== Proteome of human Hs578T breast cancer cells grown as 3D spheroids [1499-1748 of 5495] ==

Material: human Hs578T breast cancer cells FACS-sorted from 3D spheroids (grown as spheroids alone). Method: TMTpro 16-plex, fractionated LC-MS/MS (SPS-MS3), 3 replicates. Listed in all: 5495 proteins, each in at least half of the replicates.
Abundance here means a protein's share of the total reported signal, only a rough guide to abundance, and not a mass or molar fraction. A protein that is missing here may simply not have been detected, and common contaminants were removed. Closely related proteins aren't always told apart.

1499. AHCYL1, S-adenosylhomocysteine hydrolase-like protein 1 [O43865]  0.013%
1500. GTF3C1, General transcription factor 3C polypeptide 1 [Q12789]  0.013%
1501. CPT2, Carnitine O-palmitoyltransferase 2, mitochondrial [P23786]  0.013%
1502. SNX4, Sorting nexin-4 [O95219]  0.013%
1503. P3H4, Endoplasmic reticulum protein SC65 [Q92791]  0.013%
1504. HIP1, Huntingtin-interacting protein 1 [O00291]  0.013%
1505. RBM15, RNA-binding protein 15 [Q96T37]  0.013%
1506. TFIP11, Tuftelin-interacting protein 11 [Q9UBB9]  0.013%
1507. MYEF2, Myelin expression factor 2 [A0A0A0MR39]  0.013%
1508. DCK, Deoxycytidine kinase [P27707]  0.013%
1509. SCAF1, Splicing factor, arginine/serine-rich 19 [Q9H7N4]  0.013%
1510. AIMP1, Aminoacyl tRNA synthase complex-interacting multifunctional protein 1 [Q12904]  0.013%
1511. EHBP1, EH domain-binding protein 1 [Q8NDI1]  0.013%
1512. PDS5A, Sister chromatid cohesion protein PDS5 homolog A [Q29RF7]  0.013%
1513. PHLDB2, Pleckstrin homology-like domain family B member 2 [Q86SQ0]  0.013%
1514. ZC3H7B, Zinc finger CCCH domain-containing protein 7B [Q9UGR2]  0.013%
1515. CHMP7, Charged multivesicular body protein 7 [Q8WUX9]  0.013%
1516. SCYL2, SCY1-like protein 2 [Q6P3W7]  0.013%
1517. HK2, Hexokinase-2 [P52789]  0.013%
1518. CREBBP, CREB-binding protein [Q92793]  0.013%
1519. SCRIB, Protein scribble homolog [Q14160]  0.013%
1520. PPP1CB, Serine/threonine-protein phosphatase PP1-beta catalytic subunit [P62140]  0.013%
1521. TBL1XR1, F-box-like/WD repeat-containing protein TBL1XR1 [Q9BZK7]  0.013%
1522. TRMT10C, tRNA methyltransferase 10 homolog C [Q7L0Y3]  0.013%
1523. MMP14, Matrix metalloproteinase-14 [P50281]  0.013%
1524. ESD, S-formylglutathione hydrolase [P10768]  0.013%
1525. DNAJA2, DnaJ homolog subfamily A member 2 [O60884]  0.013%
1526. MAGEC2, Melanoma-associated antigen C2 [Q9UBF1]  0.013%
1527. SCLY, Selenocysteine lyase [Q96I15]  0.013%
1528. GALNT1, Polypeptide N-acetylgalactosaminyltransferase 1 [Q10472]  0.013%
1529. POGLUT3, Protein O-glucosyltransferase 3 [Q7Z4H8]  0.013%
1530. SMARCE1, SWI/SNF-related matrix-associated actin-dependent regulator of chromatin subfamily E member 1 [Q969G3]  0.013%
1531. CD2BP2, CD2 antigen cytoplasmic tail-binding protein 2 [O95400]  0.013%
1532. RAB10, Ras-related protein Rab-10 [P61026]  0.013%
1533. ITGAV, Integrin alpha-V [P06756]  0.013%
1534. DNAJC8, DnaJ homolog subfamily C member 8 [O75937]  0.013%
1535. FIP1L1, Pre-mRNA 3'-end-processing factor FIP1 [Q6UN15]  0.013%
1536. NIBAN1, Protein Niban 1 [Q9BZQ8]  0.013%
1537. GTF2F2, General transcription factor IIF subunit 2 [P13984]  0.013%
1538. CTNNA2, Catenin alpha-2 [P26232]  0.013%
1539. TERF2IP, Telomeric repeat-binding factor 2-interacting protein 1 [Q9NYB0]  0.013%
1540. CCDC22, Coiled-coil domain-containing protein 22 [O60826]  0.013%
1541. XPO5, Exportin-5 [Q9HAV4]  0.013%
1542. PGLS, 6-phosphogluconolactonase [O95336]  0.013%
1543. DDX20, Probable ATP-dependent RNA helicase DDX20 [Q9UHI6]  0.013%
1544. NCOA7, Nuclear receptor coactivator 7 [Q8NI08]  0.013%
1545. SNX27, Sorting nexin-27 [Q96L92]  0.013%
1546. PDE4DIP, Myomegalin [Q5VU43]  0.013%
1547. PARN, Poly(A)-specific ribonuclease PARN [O95453]  0.013%
1548. SMS, Spermine synthase [P52788]  0.013%
1549. MESD, LRP chaperone MESD [Q14696]  0.013%
1550. KIF2C, Kinesin-like protein KIF2C [Q99661]  0.013%
1551. TAF6, Transcription initiation factor TFIID subunit 6 [P49848]  0.013%
1552. RIPOR1, Rho family-interacting cell polarization regulator 1 [Q6ZS17]  0.013%
1553. UBXN7, UBX domain-containing protein 7 [O94888]  0.013%
1554. SRPRA, Signal recognition particle receptor subunit alpha [P08240]  0.013%
1555. ATG2B, Autophagy-related protein 2 homolog B [Q96BY7]  0.013%
1556. NCBP3, Nuclear cap-binding protein subunit 3 [Q53F19]  0.013%
1557. NUDT3, Diphosphoinositol polyphosphate phosphohydrolase 1 [O95989]  0.013%
1558. RNH1, Ribonuclease inhibitor [P13489]  0.013%
1559. SNTB2, Beta-2-syntrophin [Q13425]  0.013%
1560. UBXN1, UBX domain-containing protein 1 [Q04323]  0.013%
1561. TUBGCP2, Gamma-tubulin complex component 2 [Q9BSJ2]  0.013%
1562. P3H2, Prolyl 3-hydroxylase 2 [Q8IVL5]  0.013%
1563. PLEKHA5, Pleckstrin homology domain-containing family A member 5 [Q9HAU0]  0.013%
1564. ARIH2, E3 ubiquitin-protein ligase ARIH2 [O95376]  0.013%
1565. PML, Protein PML [P29590]  0.013%
1566. GLG1, Golgi apparatus protein 1 [Q92896]  0.013%
1567. ZC3H18, Zinc finger CCCH domain-containing protein 18 [E7ERS3]  0.013%
1568. AP1M1, AP-1 complex subunit mu-1 [Q9BXS5]  0.013%
1569. SKIC8, Superkiller complex protein 8 [Q9GZS3]  0.013%
1570. USP4, Ubiquitin carboxyl-terminal hydrolase 4 [Q13107]  0.013%
1571. IGFBP7, Insulin-like growth factor-binding protein 7 [Q16270]  0.013%
1572. ADPRS, ADP-ribosylhydrolase ARH3 [Q9NX46]  0.013%
1573. DDX24, ATP-dependent RNA helicase DDX24 [Q9GZR7]  0.013%
1574. MTCL1, Microtubule cross-linking factor 1 [Q9Y4B5]  0.013%
1575. OS9, Protein OS-9 [Q13438]  0.013%
1576. NDC80, Kinetochore protein NDC80 homolog [O14777]  0.013%
1577. EIF6, Eukaryotic translation initiation factor 6 [P56537]  0.013%
1578. COPG2, Coatomer subunit gamma-2 [Q9UBF2]  0.012%
1579. CIRBP, Cold-inducible RNA-binding protein [Q14011]  0.012%
1580. ARPC3, Actin-related protein 2/3 complex subunit 3 [O15145]  0.012%
1581. RNF214, RING finger protein 214 [Q8ND24]  0.012%
1582. LSM4, U6 snRNA-associated Sm-like protein LSm4 [Q9Y4Z0]  0.012%
1583. SNRPF, Small nuclear ribonucleoprotein F [P62306]  0.012%
1584. AKAP12, A-kinase anchor protein 12 [Q02952]  0.012%
1585. C1orf198, Uncharacterized protein C1orf198 [Q9H425]  0.012%
1586. AGPS, Alkyldihydroxyacetonephosphate synthase, peroxisomal [O00116]  0.012%
1587. FCHO2, F-BAR domain only protein 2 [Q0JRZ9]  0.012%
1588. RPS5, Small ribosomal subunit protein uS7 [P46782]  0.012%
1589. RFC5, Replication factor C subunit 5 [P40937]  0.012%
1590. RNF2, E3 ubiquitin-protein ligase RING2 [Q99496]  0.012%
1591. MED14, Mediator of RNA polymerase II transcription subunit 14 [O60244]  0.012%
1592. FSD1, Fibronectin type III and SPRY domain-containing protein 1 [Q9BTV5]  0.012%
1593. CDK5, Cyclin-dependent kinase 5 [Q00535]  0.012%
1594. BAG3, BAG family molecular chaperone regulator 3 [O95817]  0.012%
1595. SCAF8, SR-related and CTD-associated factor 8 [Q9UPN6]  0.012%
1596. AIMP2, Aminoacyl tRNA synthase complex-interacting multifunctional protein 2 [Q13155]  0.012%
1597. NEDD4, E3 ubiquitin-protein ligase NEDD4 [P46934]  0.012%
1598. SYNRG, Synergin gamma [Q9UMZ2]  0.012%
1599. ATP6V1D, V-type proton ATPase subunit D [Q9Y5K8]  0.012%
1600. TTLL12, Tubulin--tyrosine ligase-like protein 12 [Q14166]  0.012%
1601. FCHSD1, F-BAR and double SH3 domains protein 1 [Q86WN1]  0.012%
1602. CSNK2B, Casein kinase II subunit beta [P67870]  0.012%
1603. PCBP1, Poly(rC)-binding protein 1 [Q15365]  0.012%
1604. SNX17, Sorting nexin-17 [Q15036]  0.012%
1605. METAP2, Methionine aminopeptidase 2 [P50579]  0.012%
1606. ENO3, Beta-enolase [P13929]  0.012%
1607. SDF2, Stromal cell-derived factor 2 [Q99470]  0.012%
1608. DPP9, Dipeptidyl peptidase 9 [Q86TI2]  0.012%
1609. TIA1, Cytotoxic granule associated RNA binding protein TIA1 [P31483]  0.012%
1610. TBC1D22A, TBC1 domain family member 22A [Q8WUA7]  0.012%
1611. PDS5B, Sister chromatid cohesion protein PDS5 homolog B [Q9NTI5]  0.012%
1612. MOV10, Helicase MOV-10 [Q9HCE1]  0.012%
1613. IQGAP3, Ras GTPase-activating-like protein IQGAP3 [Q86VI3]  0.012%
1614. EIF4E2, Eukaryotic translation initiation factor 4E type 2 [O60573]  0.012%
1615. RBM27, RNA-binding protein 27 [Q9P2N5]  0.012%
1616. NKRF, NF-kappa-B-repressing factor [O15226]  0.012%
1617. CAT, Catalase [P04040]  0.012%
1618. SYTL2, Synaptotagmin-like protein 2 [A0A0U1RR07]  0.012%
1619. ZCCHC8, Zinc finger CCHC domain-containing protein 8 [Q6NZY4]  0.012%
1620. NOP16, Nucleolar protein 16 [Q9Y3C1]  0.012%
1621. ACOX1, Peroxisomal acyl-coenzyme A oxidase 1 [Q15067]  0.012%
1622. ACYP1, Acylphosphatase-1 [P07311]  0.012%
1623. GTPBP4, GTP-binding protein 4 [Q9BZE4]  0.012%
1624. RPL19, Large ribosomal subunit protein eL19 [P84098]  0.012%
1625. LARP4, La-related protein 4 [Q71RC2]  0.012%
1626. APPL2, DCC-interacting protein 13-beta [Q8NEU8]  0.012%
1627. PPM1F, Protein phosphatase 1F [P49593]  0.012%
1628. POGLUT1, Protein O-glucosyltransferase 1 [Q8NBL1]  0.012%
1629. ZHX3, Zinc fingers and homeoboxes protein 3 [Q9H4I2]  0.012%
1630. EIF2AK2, Interferon-induced, double-stranded RNA-activated protein kinase [P19525]  0.012%
1631. IFI35, Interferon-induced 35 kDa protein [P80217]  0.012%
1632. ELOA, Elongin-A [Q14241]  0.012%
1633. CWF19L1, CWF19-like protein 1 [Q69YN2]  0.012%
1634. FLAD1, FAD synthase [Q8NFF5]  0.012%
1635. POLDIP2, Polymerase delta-interacting protein 2 [Q9Y2S7]  0.012%
1636. RAB1B, Ras-related protein Rab-1B [Q9H0U4]  0.012%
1637. PPP1R8, Nuclear inhibitor of protein phosphatase 1 [Q12972]  0.012%
1638. PDE12, 2',5'-phosphodiesterase 12 [Q6L8Q7]  0.012%
1639. TRIP12, E3 ubiquitin-protein ligase TRIP12 [Q14669]  0.012%
1640. CDK5RAP3, CDK5 regulatory subunit-associated protein 3 [Q96JB5]  0.012%
1641. TXN, Thioredoxin [P10599]  0.012%
1642. ARL8B, ADP-ribosylation factor-like protein 8B [Q9NVJ2]  0.012%
1643. PALS2, Protein PALS2 [Q9NZW5]  0.012%
1644. GIPC1, PDZ domain-containing protein GIPC1 [O14908]  0.012%
1645. MICALL1, MICAL-like protein 1 [Q8N3F8]  0.012%
1646. PRPF18, Pre-mRNA-splicing factor 18 [Q99633]  0.012%
1647. SMARCD2, SWI/SNF-related matrix-associated actin-dependent regulator of chromatin subfamily D member 2 [Q92925]  0.012%
1648. BRD2, Bromodomain-containing protein 2 [P25440]  0.012%
1649. QKI, KH domain-containing RNA-binding protein QKI [Q96PU8]  0.012%
1650. FNTA, Protein farnesyltransferase/geranylgeranyltransferase type-1 subunit alpha [P49354]  0.012%
1651. GSTM1, Glutathione S-transferase Mu 1 [P09488]  0.012%
1652. ASAH1, Acid ceramidase [Q13510]  0.012%
1653. GMDS, GDP-mannose 4,6 dehydratase [O60547]  0.012%
1654. DPYD, Dihydropyrimidine dehydrogenase [NADP(+)] [Q12882]  0.012%
1655. FOXK1, Forkhead box protein K1 [P85037]  0.012%
1656. AKT1, RAC-alpha serine/threonine-protein kinase [P31749]  0.012%
1657. AP2A2, AP-2 complex subunit alpha-2 [O94973]  0.012%
1658. BCAS2, Pre-mRNA-splicing factor SPF27 [O75934]  0.012%
1659. GALK1, Galactokinase [P51570]  0.012%
1660. NCBP2, Nuclear cap-binding protein subunit 2 [P52298]  0.012%
1661. ARFGAP1, ADP-ribosylation factor GTPase-activating protein 1 [Q8N6T3]  0.012%
1662. MTR, Methionine synthase [Q99707]  0.012%
1663. PPME1, Protein phosphatase methylesterase 1 [Q9Y570]  0.012%
1664. ARHGEF10, Rho guanine nucleotide exchange factor 10 [O15013]  0.012%
1665. AK6, Adenylate kinase isoenzyme 6 [Q9Y3D8]  0.012%
1666. DCAF7, DDB1- and CUL4-associated factor 7 [P61962]  0.012%
1667. SEC24A, Protein transport protein Sec24A [O95486]  0.012%
1668. ACAD9, Complex I assembly factor ACAD9, mitochondrial [Q9H845]  0.012%
1669. TXNDC12, Thioredoxin domain-containing protein 12 [O95881]  0.012%
1670. POP1, Ribonucleases P/MRP protein subunit POP1 [Q99575]  0.012%
1671. HSPA4L, Heat shock 70 kDa protein 4L [O95757]  0.012%
1672. ATRX, Transcriptional regulator ATRX [P46100]  0.012%
1673. AP2S1, AP-2 complex subunit sigma [P53680]  0.012%
1674. DCTN2, Dynactin subunit 2 [Q13561]  0.012%
1675. CTBP2, C-terminal-binding protein 2 [P56545]  0.012%
1676. PRPSAP1, Phosphoribosyl pyrophosphate synthase-associated protein 1 [Q14558]  0.012%
1677. GTF3C4, General transcription factor 3C polypeptide 4 [Q9UKN8]  0.012%
1678. TMED10, Transmembrane emp24 domain-containing protein 10 [P49755]  0.012%
1679. TATDN1, Deoxyribonuclease TATDN1 [Q6P1N9]  0.012%
1680. WDR75, WD repeat-containing protein 75 [Q8IWA0]  0.012%
1681. ANP32E, Acidic leucine-rich nuclear phosphoprotein 32 family member E [Q9BTT0]  0.012%
1682. MANF, Mesencephalic astrocyte-derived neurotrophic factor [P55145]  0.012%
1683. GRB2, Growth factor receptor-bound protein 2 [P62993]  0.012%
1684. UROD, Uroporphyrinogen decarboxylase [P06132]  0.012%
1685. ARHGAP17, Rho GTPase-activating protein 17 [Q68EM7]  0.011%
1686. GNAS, Guanine nucleotide-binding protein G(s) subunit alpha isoforms XLas [Q5JWF2]  0.011%
1687. RING1, E3 ubiquitin-protein ligase RING1 [Q06587]  0.011%
1688. ARHGAP29, Rho GTPase-activating protein 29 [Q52LW3]  0.011%
1689. ECI1, Enoyl-CoA delta isomerase 1, mitochondrial [P42126]  0.011%
1690. CPD, Carboxypeptidase D [O75976]  0.011%
1691. GNPNAT1, Glucosamine 6-phosphate N-acetyltransferase [Q96EK6]  0.011%
1692. CNOT3, CCR4-NOT transcription complex subunit 3 [O75175]  0.011%
1693. QDPR, Dihydropteridine reductase [P09417]  0.011%
1694. GGA1, ADP-ribosylation factor-binding protein GGA1 [Q9UJY5]  0.011%
1695. BMS1, Ribosome biogenesis protein BMS1 homolog [Q14692]  0.011%
1696. RIC8A, Chaperone Ric-8A [Q9NPQ8]  0.011%
1697. CTHRC1, Collagen triple helix repeat-containing protein 1 [Q96CG8]  0.011%
1698. RCN2, Reticulocalbin-2 [Q14257]  0.011%
1699. NUTF2, Nuclear transport factor 2 [P61970]  0.011%
1700. RANBP9, Ran-binding protein 9 [Q96S59]  0.011%
1701. RRP9, U3 small nucleolar RNA-interacting protein 2 [O43818]  0.011%
1702. RHPN2, Rhophilin-2 [Q8IUC4]  0.011%
1703. MRPL47, Large ribosomal subunit protein uL29m [Q9HD33]  0.011%
1704. IGF2R, Cation-independent mannose-6-phosphate receptor [P11717]  0.011%
1705. MTOR, Serine/threonine-protein kinase mTOR [P42345]  0.011%
1706. PRKACB, cAMP-dependent protein kinase catalytic subunit beta [P22694]  0.011%
1707. STMN1, Stathmin [P16949]  0.011%
1708. UFSP2, Ufm1-specific protease 2 [Q9NUQ7]  0.011%
1709. DLAT, Dihydrolipoyllysine-residue acetyltransferase component of pyruvate dehydrogenase complex, mitochondrial [P10515]  0.011%
1710. TRAF2, TNF receptor-associated factor 2 [Q12933]  0.011%
1711. BABAM1, BRISC and BRCA1-A complex member 1 [Q9NWV8]  0.011%
1712. RAB4B, Ras-related protein Rab-4B [P61018]  0.011%
1713. DHX38, Pre-mRNA-splicing factor ATP-dependent RNA helicase PRP16 [Q92620]  0.011%
1714. DNAJC2, DnaJ homolog subfamily C member 2 [Q99543]  0.011%
1715. EHD3, EH domain-containing protein 3 [Q9NZN3]  0.011%
1716. GSR, Glutathione reductase, mitochondrial [P00390]  0.011%
1717. GCLM, Glutamate--cysteine ligase regulatory subunit [P48507]  0.011%
1718. SRP9, Signal recognition particle 9 kDa protein [P49458]  0.011%
1719. PPP2R5E, Serine/threonine-protein phosphatase 2A 56 kDa regulatory subunit epsilon isoform [Q16537]  0.011%
1720. PRPF38B, Pre-mRNA-splicing factor 38B [Q5VTL8]  0.011%
1721. RBBP6, E3 ubiquitin-protein ligase RBBP6 [Q7Z6E9]  0.011%
1722. PATL1, Protein PAT1 homolog 1 [Q86TB9]  0.011%
1723. NBEA, Neurobeachin [Q8NFP9]  0.011%
1724. ITGB4, Integrin beta-4 [P16144]  0.011%
1725. AKT2, RAC-beta serine/threonine-protein kinase [P31751]  0.011%
1726. CPSF2, Cleavage and polyadenylation specificity factor subunit 2 [Q9P2I0]  0.011%
1727. CMAS, N-acylneuraminate cytidylyltransferase [Q8NFW8]  0.011%
1728. CC2D1B, Coiled-coil and C2 domain-containing protein 1B [Q5T0F9]  0.011%
1729. GPX4, Phospholipid hydroperoxide glutathione peroxidase GPX4 [P36969]  0.011%
1730. EML2, Echinoderm microtubule-associated protein-like 2 [O95834]  0.011%
1731. IRF3, Interferon regulatory factor 3 [Q14653]  0.011%
1732. COG5, Conserved oligomeric Golgi complex subunit 5 [Q9UP83]  0.011%
1733. DNAJC21, DnaJ homolog subfamily C member 21 [Q5F1R6]  0.011%
1734. CTBP1, C-terminal-binding protein 1 [Q13363]  0.011%
1735. VBP1, Prefoldin subunit 3 [P61758]  0.011%
1736. IRGQ, Immunity-related GTPase family Q protein [Q8WZA9]  0.011%
1737. CSPG4, Chondroitin sulfate proteoglycan 4 [Q6UVK1]  0.011%
1738. POLD1, DNA polymerase delta catalytic subunit [P28340]  0.011%
1739. SRGAP2, SLIT-ROBO Rho GTPase-activating protein 2 [O75044]  0.011%
1740. SPEN, Msx2-interacting protein [Q96T58]  0.011%
1741. RABL6, Rab-like protein 6 [Q3YEC7]  0.011%
1742. MRPL1, Large ribosomal subunit protein uL1m [Q9BYD6]  0.011%
1743. HS1BP3, HCLS1-binding protein 3 [Q53T59]  0.011%
1744. P3H3, Prolyl 3-hydroxylase 3 [Q8IVL6]  0.011%
1745. FNBP1L, Formin-binding protein 1-like [Q5T0N5]  0.011%
1746. FMC1, Protein FMC1 homolog [Q96HJ9]  0.011%
1747. ZC3H7A, Zinc finger CCCH domain-containing protein 7A [Q8IWR0]  0.011%
1748. PSMB3, Proteasome subunit beta type-3 [P49720]  0.011%